== 11-Dehydrocorticosterone ==

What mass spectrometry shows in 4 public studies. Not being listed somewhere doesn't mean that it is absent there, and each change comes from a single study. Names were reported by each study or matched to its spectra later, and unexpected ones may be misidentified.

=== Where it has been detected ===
  blood plasma (Homo sapiens): 1 study
  lung (Mus musculus): 1 study
  blood serum (Mus musculus): 1 study
  kidney (Mus musculus): 1 study
  blood plasma (Rattus norvegicus): 1 study

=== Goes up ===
  ozone vs air exposure, both on normal drinking water — serum of adult male C57BL/6J mice — 2.5× (n=8)
  ozone vs air, both on control water — lung tissue of adult male C57BL/6J mice — 5.5× (n=8)